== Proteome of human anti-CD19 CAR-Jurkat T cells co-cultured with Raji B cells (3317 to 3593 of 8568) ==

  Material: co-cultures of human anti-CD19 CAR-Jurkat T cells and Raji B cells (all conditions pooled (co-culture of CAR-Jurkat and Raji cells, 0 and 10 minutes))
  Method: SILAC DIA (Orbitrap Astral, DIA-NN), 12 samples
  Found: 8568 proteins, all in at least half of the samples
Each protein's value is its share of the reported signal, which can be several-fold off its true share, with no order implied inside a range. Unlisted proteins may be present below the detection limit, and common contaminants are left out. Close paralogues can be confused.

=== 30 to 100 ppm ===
  ABT1
  ACBD3
  ACY1
  AK9
  AKT2
  ALDH16A1
  ALG11
  ALG8
  ANAPC7
  APOL3
  ARFGAP1
  ARHGAP45
  ARIH1
  ARPP19
  ATAT1
  ATP6AP1
  ATXN2
  BACC1
  BCL2L13
  BCR
  BET1
  BNIP1
  BUB1B
  C11orf54
  C11orf68
  C2orf49
  C8orf33
  CARMIL2
  CASK
  CASP2
  CCDC88A
  CCNA2
  CD2BP2
  CD53
  CD7
  CDC25B
  CDC40
  CEND1
  CENPU
  CFAP298
  CFDP1
  CHAF1B
  CHCHD4
  CHI3L2
  CHMP1B
  CIP2A
  CLP1
  CLPTM1L
  CNOT10
  CNOT3
  CNOT8
  CNPY3
  COA7
  COX20
  CPSF4
  CRNKL1
  CUTA
  DCAF10
  DCAKD
  DDAH2
  DERA
  DGKH
  DHX16
  DHX36
  DNAAF10
  DNAAF2
  DNAJB12
  DNAJC10
  DOCK10
  DTD2
  DYNC1LI2
  DYRK1A
  EARS2
  EEF1AKMT1
  EHD4
  EHMT1
  EI24
  EML2
  EP400
  EPHX2
  ERGIC3
  ESF1
  ESPL1
  EXOC3
  FAM133B
  FARS2
  FAS
  FCHO1
  FECH
  FHL1
  FHOD1
  FKBP15
  FRMD8
  FSD1
  FUNDC2
  GAMT
  GBF1
  GEMIN2
  GINS3
  GLCCI1
  GNPNAT1
  GNS
  GOLT1B
  GPX4
  GSTZ1
  GTF2B
  GTF2E1
  GTF3C4
  GTF3C5
  GYS1
  HERC4
  HGS
  HLA-C
  HMBOX1
  HMGN3
  HSD17B7
  HSPA13
  HVCN1
  IGF2BP2
  INPP5B
  INTS10
  INTS3
  INTS6
  IRF3
  KCTD12
  KDM2A
  KIAA1143
  LACTB
  LARP7
  LCP2
  LEO1
  LIMS1
  LIN7C
  LIPA
  MAP2K7
  MAPKAPK3
  MARF1
  MCRIP1
  MDP1
  MECR
  MED18
  MED20
  METTL1
  METTL14
  METTL15
  METTL16
  MIS12
  MORF4L2
  MRPL10
  MRPL3
  MTIF2
  MTX1
  NBEAL1
  NDUFA7
  NDUFB6
  NDUFS7
  NELFCD
  NLE1
  NOL10
  NOM1
  NT5C
  NUBP2
  NUDT7
  OAS2
  ORC4
  ORMDL2
  OTUD6B
  PAAT
  PAF1
  PAIP1
  PAPOLA
  PAXBP1
  PAXX
  PCBD1
  PCLAF
  PCNT
  PDE7A
  PDK1
  PDXK
  PEX5
  PHAX
  PIAS2
  PLK1
  POGLUT1
  POLR1B
  POLR3E
  POMP
  POT1
  PPCS
  PPP2R5A
  PPP4R3A
  PRAF2
  PRCP
  PREPL
  PRPF38B
  PRRC1
  PTGR2
  PTPN7
  PUM2
  QKI
  RAD54B
  RAP2B
  RASA1
  RBM12B
  RBM19
  RCOR1
  RCOR3
  REPS1
  RNF123
  RNF181
  RPL22L1
  RPP25L
  RYBP
  SARS2
  SCMH1
  SDAD1
  SEH1L
  SEL1L
  SFSWAP
  SHPK
  SIPA1L1
  SIRT6
  SKIC3
  SLBP
  SLMAP
  SMAD5
  SMARCAD1
  SMNDC1
  SP1
  SPTLC2
  SRCAP
  SREK1
  SRPRA
  TAF6L
  TAF8
  TAPT1
  TDP1
  TELO2
  TFB2M
  TFIP11
  THAP12
  THEMIS
  THOC6
  TIMELESS
  TJAP1
  TJP2
  TMEM11
  TNS3
  TPMT
  TRAPPC2L
  TRMT10A
  TRMT2A
  TTC13
  TTC19
  TTLL5
  TUBB2A
  TWNK
  UBE2Q1
  UBE4A
  UBR2
  UTRN
  VAMP5
  VPS11
  VRK3
  WASHC2A
  WDR33
  WDR41
  WDR70
  XRCC1
  XRCC4
  ZC3H13
  ZC3H14
  ZC3H4
  ZC3HC1
  ZKSCAN1
  ZNF326
  ZNF346